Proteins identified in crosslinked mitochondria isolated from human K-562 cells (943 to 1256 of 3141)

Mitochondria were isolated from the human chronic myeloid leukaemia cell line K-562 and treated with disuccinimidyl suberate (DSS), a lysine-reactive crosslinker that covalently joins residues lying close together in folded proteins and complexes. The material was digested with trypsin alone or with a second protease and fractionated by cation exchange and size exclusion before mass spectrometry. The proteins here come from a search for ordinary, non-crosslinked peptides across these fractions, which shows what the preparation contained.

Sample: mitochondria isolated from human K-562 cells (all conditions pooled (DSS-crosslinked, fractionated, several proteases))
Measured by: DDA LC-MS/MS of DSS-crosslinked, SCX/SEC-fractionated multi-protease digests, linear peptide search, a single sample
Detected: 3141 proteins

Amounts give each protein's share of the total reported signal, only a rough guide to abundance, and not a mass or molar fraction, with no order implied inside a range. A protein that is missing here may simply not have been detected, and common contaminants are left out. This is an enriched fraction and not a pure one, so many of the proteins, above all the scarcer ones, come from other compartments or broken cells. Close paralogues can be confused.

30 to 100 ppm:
AARSD1 (Alanyl-tRNA editing protein Aarsd1) — usual location: cytoplasm
ABHD10 (Palmitoyl-protein thioesterase ABHD10, mitochondrial) — usual location: mitochondrion
ABHD16A (Phosphatidylserine lipase ABHD16A) — usual location: membrane
ACADS (Short-chain specific acyl-CoA dehydrogenase, mitochondrial) — usual location: mitochondrion
ACOX3 (Peroxisomal acyl-coenzyme A oxidase 3) — usual location: peroxisome
ACSF2 (Medium-chain acyl-CoA ligase ACSF2, mitochondrial) — usual location: mitochondrion
ADAM17 (Disintegrin and metalloproteinase domain-containing protein 17) — usual location: cell membrane
AKAP1 (A-kinase anchor protein 1, mitochondrial) — usual location: mitochondrion
AKR7A2 (Aflatoxin B1 aldehyde reductase member 2) — usual location: mitochondrion and Golgi
ALG1 (Chitobiosyldiphosphodolichol beta-mannosyltransferase) — usual location: endoplasmic reticulum
ALG9 (Alpha-1,2-mannosyltransferase ALG9) — usual location: endoplasmic reticulum
ALKBH1 (Nucleic acid dioxygenase ALKBH1) — usual location: nucleus and mitochondrion
ANKFN1 (Ankyrin repeat and fibronectin type-III domain-containing protein 1)
ANO10 (Anoctamin-10) — usual location: cell membrane
ATL2 (Atlastin-2) — usual location: endoplasmic reticulum
ATP2A3 (Sarcoplasmic/endoplasmic reticulum calcium ATPase 3) — usual location: nucleus and endoplasmic reticulum
ATP5MK (ATP synthase F(0) complex subunit k, mitochondrial) — usual location: mitochondrion
ATP6V1C1 (V-type proton ATPase subunit C 1) — usual location: cytoplasmic vesicle and secretory vesicle
ATP6V1G1 (V-type proton ATPase subunit G 1) — usual location: apical cell membrane
ATP7A (Copper-transporting ATPase 1) — usual location: Golgi and cell membrane
B2M (Beta-2-microglobulin) — usual location: secreted and cell surface
BAIAP2L1 (BAR/IMD domain-containing adapter protein 2-like 1) — usual location: cytoplasm and cytoskeleton
BCL2L13 (Bcl-2-like protein 13) — usual location: mitochondrion and nucleus
BID (BH3-interacting domain death agonist) — usual location: cytoplasm and mitochondrion
BOLA3 (BolA-like protein 3) — usual location: mitochondrion
BPHL (Serine hydrolase BPHL) — usual location: mitochondrion
C2CD2L (Phospholipid transfer protein C2CD2L) — usual location: endoplasmic reticulum and cell membrane
CALM1 (Calmodulin)
CBR4 (3-oxoacyl-[acyl-carrier-protein] reductase) — usual location: mitochondrion
CCT4 (T-complex protein 1 subunit delta) — usual location: cytoplasm and melanosome
CCT7 (T-complex protein 1 subunit eta) — usual location: cytoplasm
CCT8 (T-complex protein 1 subunit theta) — usual location: cytoplasm and cytoskeleton
CD151 (CD151 antigen) — usual location: cell membrane
CD44 (CD44 antigen) — usual location: cell membrane and cell projection
CDC42SE2 (CDC42 small effector protein 2) — usual location: cytoplasm and cytoskeleton
CDK1 (Cyclin-dependent kinase 1) — usual location: nucleus and cytoplasm
CHD9 (Chromodomain-helicase-DNA-binding protein 9) — usual location: cytoplasm and nucleus
CIB1 (Calcium and integrin-binding protein 1) — usual location: membrane and cell membrane
CKAP4 (Cytoskeleton-associated protein 4) — usual location: endoplasmic reticulum and cell membrane
CKMT1A (Creatine kinase U-type, mitochondrial) — usual location: mitochondrion
CLCC1 (Chloride channel CLIC-like protein 1) — usual location: endoplasmic reticulum
CLCN7 (H(+)/Cl(-) exchange transporter 7) — usual location: lysosome
CLIC1 (Chloride intracellular channel protein 1) — usual location: nucleus and cytoplasm
CLIC2 (Chloride intracellular channel protein 2) — usual location: cytoplasm and membrane
CLPTM1 (Putative lipid scramblase CLPTM1) — usual location: membrane
CMC2 (COX assembly mitochondrial protein 2 homolog) — usual location: mitochondrion
CNTLN (Centlein) — usual location: cytoplasm and cytoskeleton
COASY (Bifunctional coenzyme A synthase) — usual location: cytoplasm and mitochondrion
COL18A1 (Collagen alpha-1(XVIII) chain) — usual location: secreted and extracellular space
COLGALT2 (Procollagen galactosyltransferase 2) — usual location: endoplasmic reticulum
COPA (Coatomer subunit alpha) — usual location: cytoplasm and Golgi
COPB1 (Coatomer subunit beta) — usual location: cytoplasm and Golgi
CORO1B (Coronin-1B) — usual location: cytoplasm and cytoskeleton
COX11 (Cytochrome c oxidase assembly protein COX11, mitochondrial) — usual location: mitochondrion
COX7A2L (Cytochrome c oxidase subunit 7A2-like, mitochondrial) — usual location: mitochondrion
CPD (Carboxypeptidase D) — usual location: cell membrane
CRKL (Crk-like protein)
CRTAP (Cartilage-associated protein) — usual location: secreted and extracellular space
CSNK2A1/CSNK2A3 (Casein kinase II subunit alpha) — usual location: nucleus
CTSH (Pro-cathepsin H) — usual location: lysosome
CUX1 (Protein CASP) — usual location: Golgi
CYB5B (Cytochrome b5 type B) — usual location: mitochondrion
DDRGK1 (DDRGK domain-containing protein 1) — usual location: endoplasmic reticulum
DHRS1 (Dehydrogenase/reductase SDR family member 1) — usual location: endoplasmic reticulum
DHRS3 (Short-chain dehydrogenase/reductase 3) — usual location: membrane
DHRS4 (Dehydrogenase/reductase SDR family member 4) — usual location: peroxisome and nucleus
DLG1 (Disks large homolog 1) — usual location: cell membrane and basolateral cell membrane
DNAJA1 (DnaJ homolog subfamily A member 1) — usual location: membrane and cytoplasm
DNAJC1 (DnaJ homolog subfamily C member 1) — usual location: endoplasmic reticulum and nucleus
DNAJC30 (DnaJ homolog subfamily C member 30, mitochondrial) — usual location: mitochondrion
DNAJC5 (DnaJ homolog subfamily C member 5) — usual location: cytoplasm and cytosol
DNPEP (Aspartyl aminopeptidase) — usual location: cytoplasm
DSG2 (Desmoglein-2) — usual location: cell membrane and cell junction
DTYMK (Thymidylate kinase)
DUT (Deoxyuridine 5'-triphosphate nucleotidohydrolase, mitochondrial) — usual location: nucleus and mitochondrion
ECM1 (Extracellular matrix protein 1) — usual location: secreted and extracellular space
EEF1B2 (Elongation factor 1-beta)
EIF6 (Eukaryotic translation initiation factor 6) — usual location: cytoplasm and nucleus
EMC4 (ER membrane protein complex subunit 4) — usual location: endoplasmic reticulum
EMC8 (ER membrane protein complex subunit 8) — usual location: endoplasmic reticulum
ERAP1 (Endoplasmic reticulum aminopeptidase 1) — usual location: endoplasmic reticulum
F11R (Junctional adhesion molecule A) — usual location: cell junction and tight junction
FAM136A (Protein FAM136A)
FAM162A (Protein FAM162A) — usual location: mitochondrion
FAM3C (Protein FAM3C) — usual location: secreted and cytoplasmic vesicle
FAR1 (Fatty acyl-CoA reductase 1) — usual location: peroxisome
FARS2 (Phenylalanine--tRNA ligase, mitochondrial) — usual location: mitochondrion
FASTKD3 (FAST kinase domain-containing protein 3, mitochondrial) — usual location: mitochondrion
FCGR2A (Low affinity immunoglobulin gamma Fc region receptor II-a) — usual location: cell membrane
FLNB (Filamin-B) — usual location: cytoplasm and cell cortex
FUT8 (Alpha-(1,6)-fucosyltransferase) — usual location: Golgi
GAA (Lysosomal alpha-glucosidase) — usual location: lysosome
GART (Trifunctional purine biosynthetic protein adenosine-3)
GBA1 (Lysosomal acid glucosylceramidase) — usual location: lysosome
GCN1 (Stalled ribosome sensor GCN1) — usual location: cytoplasm
GCSH (Glycine cleavage system H protein, mitochondrial) — usual location: mitochondrion
GHDC (GH3 domain-containing protein) — usual location: endoplasmic reticulum and nucleus
GHITM (Growth hormone-inducible transmembrane protein) — usual location: mitochondrion
GLB1 (Beta-galactosidase) — usual location: lysosome and cytoplasm
GLMP (Glycosylated lysosomal membrane protein) — usual location: lysosome
GNA11 (Guanine nucleotide-binding protein subunit alpha-11) — usual location: cell membrane and cytoplasm
GNA14/GNA11/GNAQ (Guanine nucleotide-binding protein subunit alpha-14)
GNB4 (Guanine nucleotide-binding protein subunit beta-4)
GNG5 (Guanine nucleotide-binding protein G(I)/G(S)/G(O) subunit gamma-5) — usual location: cell membrane
GNS (N-acetylglucosamine-6-sulfatase) — usual location: lysosome
GOLIM4 (Golgi integral membrane protein 4) — usual location: Golgi and endosome membrane
GPAA1 (GPI-anchor transamidase component GPAA1) — usual location: endoplasmic reticulum
GTPBP3 (5-taurinomethyluridine-[tRNA] synthase subunit GTPB3, mitochondrial) — usual location: mitochondrion and cytoplasm
GUF1 (Translation factor GUF1, mitochondrial) — usual location: mitochondrion
GUSB (Beta-glucuronidase) — usual location: lysosome
GYPC (Glycophorin-C) — usual location: cell membrane
H2AZ2/H2AZ1 (Histone H2A.V) — usual location: nucleus and chromosome
HEPH (Hephaestin) — usual location: basolateral cell membrane
HINT1 (Adenosine 5'-monophosphoramidase HINT1) — usual location: cytoplasm and nucleus
HMGB1 (High mobility group protein B1) — usual location: nucleus and chromosome
HNRNPM (Heterogeneous nuclear ribonucleoprotein M) — usual location: nucleus and nucleolus
HS2ST1 (Heparan sulfate 2-O-sulfotransferase 1) — usual location: Golgi
HSD17B12 (Very-long-chain 3-oxoacyl-CoA reductase) — usual location: endoplasmic reticulum
HSPA13 (Heat shock 70 kDa protein 13) — usual location: microsome and endoplasmic reticulum
HSPA6 (Heat shock 70 kDa protein 6)
IDI1 (Isopentenyl-diphosphate Delta-isomerase 1) — usual location: peroxisome
IGF2BP1 (Insulin-like growth factor 2 mRNA-binding protein 1) — usual location: nucleus and cytoplasm
IGF2BP3 (Insulin-like growth factor 2 mRNA-binding protein 3) — usual location: nucleus and cytoplasm
IKBIP (Inhibitor of nuclear factor kappa-B kinase-interacting protein) — usual location: endoplasmic reticulum
IMMP1L (Mitochondrial inner membrane protease subunit 1) — usual location: mitochondrion
IMPDH2 (Inosine-5'-monophosphate dehydrogenase 2) — usual location: cytoplasm and nucleus
IQGAP2 (Ras GTPase-activating-like protein IQGAP2)
ISCU (Iron-sulfur cluster assembly enzyme ISCU) — usual location: mitochondrion and cytoplasm
KIAA2013 (Uncharacterized protein KIAA2013) — usual location: membrane
KIDINS220 (Kinase D-interacting substrate of 220 kDa) — usual location: membrane and late endosome
KIF23 (Kinesin-like protein KIF23) — usual location: nucleus and cytoplasm
KRT18 (Keratin, type I cytoskeletal 18) — usual location: nucleus and cytoplasm
LACTB2 (Endoribonuclease LACTB2) — usual location: mitochondrion
LAMP2 (Lysosome-associated membrane glycoprotein 2) — usual location: lysosome and endosome membrane
LARP4B (La-related protein 4B) — usual location: cytoplasm and cytosol
LCLAT1 (Lysocardiolipin acyltransferase 1) — usual location: endoplasmic reticulum
LCP1 (Plastin-2) — usual location: cytoplasm and cytoskeleton
LDAH (Lipid droplet-associated hydrolase) — usual location: lipid droplet and endoplasmic reticulum
LEMD3 (Inner nuclear membrane protein Man1) — usual location: nucleus
LMNB1 (Lamin-B1) — usual location: nucleus
LNPK (Endoplasmic reticulum junction formation protein lunapark) — usual location: endoplasmic reticulum
LRPAP1 (Alpha-2-macroglobulin receptor-associated protein) — usual location: rough endoplasmic reticulum lumen and endoplasmic reticulum
LRRC47 (Leucine-rich repeat-containing protein 47)
LRRC8A (Volume-regulated anion channel subunit LRRC8A) — usual location: cell membrane and lysosome
LSR (Lipolysis-stimulated lipoprotein receptor) — usual location: cell membrane and cell junction
LYPLAL1 (Lysophospholipase-like protein 1) — usual location: cytoplasm and cytosol
M6PR (Cation-dependent mannose-6-phosphate receptor) — usual location: lysosome
MAIP1 (m-AAA protease-interacting protein 1, mitochondrial) — usual location: mitochondrion
MAN1B1 (Endoplasmic reticulum mannosyl-oligosaccharide 1,2-alpha-mannosidase) — usual location: endoplasmic reticulum
MAN2A2 (Alpha-mannosidase 2x) — usual location: Golgi
MAN2B1 (Lysosomal alpha-mannosidase) — usual location: lysosome
MARS2 (Methionine--tRNA ligase, mitochondrial) — usual location: mitochondrion
MCEE (Methylmalonyl-CoA epimerase, mitochondrial) — usual location: mitochondrion
MECR (Enoyl-[acyl-carrier-protein] reductase, mitochondrial) — usual location: mitochondrion and cytoplasm
METAP1D (Methionine aminopeptidase 1D, mitochondrial) — usual location: mitochondrion
MFF (Mitochondrial fission factor) — usual location: mitochondrion and peroxisome
MFN1 (Mitofusin-1) — usual location: mitochondrion and cytoplasm
MGRN1 (E3 ubiquitin-protein ligase MGRN1) — usual location: early endosome and cytoplasm
MICU1 (Calcium uptake protein 1, mitochondrial) — usual location: mitochondrion
MINPP1 (Multiple inositol polyphosphate phosphatase 1) — usual location: endoplasmic reticulum and secreted
MPC2 (Mitochondrial pyruvate carrier 2) — usual location: mitochondrion
MPST (3-mercaptopyruvate sulfurtransferase) — usual location: cytoplasm and mitochondrion
MRPL35 (Large ribosomal subunit protein bL35m) — usual location: mitochondrion
MRPL42 (Large ribosomal subunit protein mL42) — usual location: mitochondrion
MTCH1 (Mitochondrial carrier homolog 1) — usual location: mitochondrion
MTHFD1 (C-1-tetrahydrofolate synthase, cytoplasmic) — usual location: cytoplasm
MYL6 (Myosin light polypeptide 6)
MYO18A (Unconventional myosin-XVIIIa) — usual location: Golgi and cytoplasm
NARS2 (Asparaginyl-tRNA synthetase) — usual location: mitochondrion
NAXD (ATP-dependent (S)-NAD(P)H-hydrate dehydratase) — usual location: mitochondrion
NDUFAF1 (Complex I intermediate-associated protein 30, mitochondrial) — usual location: mitochondrion
NDUFAF5 (Arginine-hydroxylase NDUFAF5, mitochondrial) — usual location: mitochondrion
NHERF1 (Na(+)/H(+) exchange regulatory cofactor NHE-RF1) — usual location: cytoplasm and apical cell membrane
NHERF2 (Na(+)/H(+) exchange regulatory cofactor NHE-RF2) — usual location: endomembrane system and nucleus
NIPSNAP3A (Protein NipSnap homolog 3A) — usual location: cytoplasm and cytosol
NSUN2 (RNA cytosine C(5)-methyltransferase NSUN2) — usual location: nucleus and nucleolus
NSUN5 (28S rRNA (cytosine-C(5))-methyltransferase) — usual location: nucleus and nucleolus
NT5DC3 (5'-nucleotidase domain-containing protein 3)
NUDT9 (ADP-ribose pyrophosphatase, mitochondrial) — usual location: mitochondrion
OS9 (Protein OS-9) — usual location: endoplasmic reticulum
OXA1L (Mitochondrial inner membrane protein OXA1L) — usual location: mitochondrion
P62158 (Calmodulin)
PAICS (Bifunctional phosphoribosylaminoimidazole carboxylase/phosphoribosylaminoimidazole succinocarboxamide synthetase)
PARK7 (Parkinson disease protein 7) — usual location: cell membrane and cytoplasm
PCCB (Propionyl-CoA carboxylase beta chain, mitochondrial) — usual location: mitochondrion
PCYOX1 (Prenylcysteine oxidase 1) — usual location: lysosome
PDCD6IP (Programmed cell death 6-interacting protein) — usual location: cytoplasm and cytosol
PDIA5 (Protein disulfide-isomerase A5) — usual location: endoplasmic reticulum
PDK1 ([Pyruvate dehydrogenase (acetyl-transferring)] kinase isozyme 1, mitochondrial) — usual location: mitochondrion
PDPR (Pyruvate dehydrogenase phosphatase regulatory subunit, mitochondrial) — usual location: mitochondrion
PDSS1 (All trans-polyprenyl-diphosphate synthase PDSS1) — usual location: mitochondrion
PET117 (Protein PET117 homolog, mitochondrial) — usual location: mitochondrion
PEX1 (Peroxisomal ATPase PEX1) — usual location: cytoplasm and cytosol
PEX19 (Peroxisomal biogenesis factor 19) — usual location: cytoplasm and peroxisome
PGRMC2 (Membrane-associated progesterone receptor component 2) — usual location: membrane and nucleus
PGS1 (CDP-diacylglycerol--glycerol-3-phosphate 3-phosphatidyltransferase, mitochondrial) — usual location: mitochondrion
PICALM (Phosphatidylinositol-binding clathrin assembly protein) — usual location: cell membrane and membrane
PIGT (GPI-anchor transamidase component PIGT) — usual location: endoplasmic reticulum
PITPNB (Phosphatidylinositol transfer protein beta isoform) — usual location: Golgi and endoplasmic reticulum
PKMYT1 (Membrane-associated tyrosine- and threonine-specific cdc2-inhibitory kinase) — usual location: endoplasmic reticulum and Golgi
PKP2 (Plakophilin-2) — usual location: nucleus and cell junction
PNKD (Probable thioesterase PNKD) — usual location: cell membrane and mitochondrion
PNPO (Pyridoxine-5'-phosphate oxidase)
POLG2 (DNA polymerase subunit gamma-2) — usual location: mitochondrion
PRCP (Lysosomal Pro-X carboxypeptidase) — usual location: lysosome
PREPL (Prolyl endopeptidase-like) — usual location: cytoplasm and cytosol
PRORP (Mitochondrial ribonuclease P catalytic subunit) — usual location: mitochondrion
PTGFRN (Prostaglandin F2 receptor negative regulator) — usual location: endoplasmic reticulum and Golgi
PTMA (Prothymosin alpha) — usual location: nucleus
PTP4A2 (Protein tyrosine phosphatase type IVA 2) — usual location: cell membrane and early endosome
PTPN1 (Tyrosine-protein phosphatase non-receptor type 1) — usual location: endoplasmic reticulum
PTPRF (Receptor-type tyrosine-protein phosphatase F) — usual location: membrane
QDPR (Dihydropteridine reductase)
QSOX2 (Sulfhydryl oxidase 2) — usual location: membrane and secreted
QTRT2 (Queuine tRNA-ribosyltransferase accessory subunit 2) — usual location: cytoplasm and mitochondrion
RAB21 (Ras-related protein Rab-21) — usual location: endoplasmic reticulum and Golgi
RAB24 (Ras-related protein Rab-24) — usual location: cytoplasm and cytosol
RAB31/RAB22A (Ras-related protein Rab-31) — usual location: Golgi and early endosome
RAB35 (Ras-related protein Rab-35) — usual location: cell membrane and membrane
RAB5A (Ras-related protein Rab-5A) — usual location: cell membrane and early endosome membrane
RAB6B/RAB6A (Ras-related protein Rab-6B) — usual location: Golgi and endoplasmic reticulum
RAB8B (Ras-related protein Rab-8B) — usual location: cell membrane and cytoplasmic vesicle
RAC2 (Ras-related C3 botulinum toxin substrate 2) — usual location: cytoplasm
RAN (GTP-binding nuclear protein Ran) — usual location: nucleus and cytoplasm
RAP2B (Ras-related protein Rap-2b) — usual location: recycling endosome membrane
RARS2 (Probable arginine--tRNA ligase, mitochondrial) — usual location: mitochondrion
RMDN3 (Regulator of microtubule dynamics protein 3) — usual location: mitochondrion and cytoplasm
RMND1 (Required for meiotic nuclear division protein 1 homolog) — usual location: mitochondrion
RNF121 (E3 ubiquitin ligase RNF121) — usual location: endoplasmic reticulum
RPL13A (Large ribosomal subunit protein uL13) — usual location: cytoplasm
RPL17 (Large ribosomal subunit protein uL22) — usual location: cytoplasm
RPL23A (Large ribosomal subunit protein uL23) — usual location: cytoplasm and nucleus
RPL29 (Large ribosomal subunit protein eL29) — usual location: cytoplasm
RPL30 (Large ribosomal subunit protein eL30) — usual location: cytoplasm
RPL35A (Large ribosomal subunit protein eL33) — usual location: cytoplasm
RPL36 (Large ribosomal subunit protein eL36) — usual location: cytoplasm and cytosol
RPS10 (Small ribosomal subunit protein eS10) — usual location: cytoplasm and nucleus
RPS13 (Small ribosomal subunit protein uS15) — usual location: cytoplasm and nucleus
RPS14 (Small ribosomal subunit protein uS11) — usual location: cytoplasm and nucleus
RPS18 (Small ribosomal subunit protein uS13) — usual location: cytoplasm
RPS19 (Small ribosomal subunit protein eS19) — usual location: cytoplasm and nucleus
RPS2 (Small ribosomal subunit protein uS5) — usual location: cytoplasm and nucleus
RPS5 (Small ribosomal subunit protein uS7) — usual location: cytoplasm and nucleus
RPS9 (Small ribosomal subunit protein uS4) — usual location: cytoplasm and nucleus
RRAS2 (Ras-related protein R-Ras2) — usual location: cell membrane and Golgi
SCD (Stearoyl-CoA desaturase) — usual location: endoplasmic reticulum
SDCBP (Syntenin-1) — usual location: cell junction and focal adhesion
SDHAF2 (Succinate dehydrogenase assembly factor 2, mitochondrial) — usual location: mitochondrion
SDR39U1 (Epimerase family protein SDR39U1)
SEC62 (Translocation protein SEC62) — usual location: endoplasmic reticulum
SEPTIN11 (Septin-11) — usual location: cytoplasm and cytoskeleton
SEPTIN6 (Septin-6) — usual location: cytoplasm and cytoskeleton
SEPTIN8 (Septin-8) — usual location: cytoplasm and cytoskeleton
SFXN4 (Sideroflexin-4) — usual location: mitochondrion
SIRT3 (NAD-dependent protein deacetylase sirtuin-3, mitochondrial) — usual location: mitochondrion
SIRT5 (NAD-dependent protein deacylase sirtuin-5, mitochondrial) — usual location: mitochondrion and cytoplasm
SLC12A2 (Solute carrier family 12 member 2) — usual location: basolateral cell membrane
SLC1A5 (Neutral amino acid transporter B(0)) — usual location: cell membrane and melanosome
SLC20A2 (Sodium-dependent phosphate transporter 2) — usual location: cell membrane and apical cell membrane
SLC25A11 (Mitochondrial 2-oxoglutarate/malate carrier protein) — usual location: mitochondrion
SLC25A19 (Mitochondrial thiamine pyrophosphate carrier) — usual location: mitochondrion
SLC25A4 (ADP/ATP translocase 1) — usual location: mitochondrion and membrane
SLC4A7 (Sodium bicarbonate cotransporter 3) — usual location: basolateral cell membrane and apical cell membrane
SLC5A6 (Sodium-dependent multivitamin transporter) — usual location: cell membrane and apical cell membrane
SLC7A6 (Y+L amino acid transporter 2) — usual location: cell membrane
SLMAP (Sarcolemmal membrane-associated protein) — usual location: cell membrane and sarcolemma
SMIM12 (Small integral membrane protein 12) — usual location: membrane
SNAP23 (Synaptosomal-associated protein 23) — usual location: cell membrane and synapse
SOD1 (Superoxide dismutase [Cu-Zn]) — usual location: cytoplasm and nucleus
SPN (Leukosialin) — usual location: membrane and cell projection
SQLE (Squalene monooxygenase) — usual location: microsome membrane and endoplasmic reticulum
SRPRA (Signal recognition particle receptor subunit alpha) — usual location: endoplasmic reticulum
STAR (Steroidogenic acute regulatory protein, mitochondrial) — usual location: mitochondrion
STIP1 (Stress-induced-phosphoprotein 1) — usual location: cytoplasm and nucleus
STK11IP (Serine/threonine-protein kinase 11-interacting protein) — usual location: cytoplasm
STT3B (Dolichyl-diphosphooligosaccharide--protein glycosyltransferase subunit STT3B) — usual location: endoplasmic reticulum
STX18 (Syntaxin-18) — usual location: endoplasmic reticulum and Golgi
STX3 (Syntaxin-3) — usual location: apical cell membrane and nucleus
STX4 (Syntaxin-4) — usual location: cell membrane and cell projection
STX7 (Syntaxin-7) — usual location: early endosome membrane
SUGCT (Succinyl-CoA:glutarate CoA-transferase) — usual location: mitochondrion
SUN2 (SUN domain-containing protein 2) — usual location: nucleus and endosome membrane
TAOK3 (Serine/threonine-protein kinase TAO3) — usual location: cytoplasm and cell membrane
TEFM (Transcription elongation factor, mitochondrial) — usual location: mitochondrion
THEM6 (Protein THEM6) — usual location: secreted
THG1L (Probable tRNA(His) guanylyltransferase) — usual location: cytoplasm and mitochondrion
TICAM2/TMED7 (TIR domain-containing adapter molecule 2) — usual location: cytoplasm and Golgi
TKT (Transketolase)
TMED2 (Transmembrane emp24 domain-containing protein 2) — usual location: cytoplasmic vesicle membrane and cytoplasmic vesicle
TMEM70 (Transmembrane protein 70, mitochondrial) — usual location: mitochondrion
TMX2 (Thioredoxin-related transmembrane protein 2) — usual location: endoplasmic reticulum and mitochondrion
TMX3 (Protein disulfide-isomerase TMX3) — usual location: endoplasmic reticulum
TOMM40L (Mitochondrial import receptor subunit TOM40B) — usual location: mitochondrion
TOP1MT (DNA topoisomerase I, mitochondrial) — usual location: mitochondrion
TOR2A (Torsin-2A) — usual location: endoplasmic reticulum
TRABD (TraB domain-containing protein)
TRIM4 (E3 ubiquitin-protein ligase TRIM4) — usual location: cytoplasm
TRMT61B (tRNA (adenine(58)-N(1))-methyltransferase, mitochondrial) — usual location: mitochondrion
TRUB1 (Pseudouridylate synthase TRUB1) — usual location: nucleus and cytoplasm
TXN (Thioredoxin) — usual location: nucleus and cytoplasm
UBA52/RPS27A/UBB/… (Ubiquitin-ribosomal protein eL40 fusion protein) — usual location: cytoplasm and nucleus
UBE2G2 (Ubiquitin-conjugating enzyme E2 G2) — usual location: endoplasmic reticulum and lipid droplet
UQCC4 (Ubiquinol-cytochrome c reductase complex assembly factor 4) — usual location: mitochondrion
USE1 (Vesicle transport protein USE1) — usual location: endoplasmic reticulum
USP30 (Ubiquitin carboxyl-terminal hydrolase 30) — usual location: mitochondrion
VAMP7 (Vesicle-associated membrane protein 7) — usual location: cytoplasmic vesicle and secretory vesicle membrane
VAPB (Vesicle-associated membrane protein-associated protein B/C) — usual location: endoplasmic reticulum
VASP (Vasodilator-stimulated phosphoprotein) — usual location: cytoplasm and cytoskeleton
VMA12 (Vacuolar ATPase assembly protein VMA12) — usual location: cytoplasmic vesicle and copi-coated vesicle membrane
WARS1 (Tryptophan--tRNA ligase, cytoplasmic) — usual location: cytoplasm
XRCC5 (X-ray repair cross-complementing protein 5) — usual location: nucleus and nucleolus
YRDC (Threonylcarbamoyl-AMP synthase) — usual location: cytoplasm and mitochondrion
YWHAH (14-3-3 protein eta)
ZMPSTE24 (CAAX prenyl protease 1 homolog) — usual location: endoplasmic reticulum and nucleus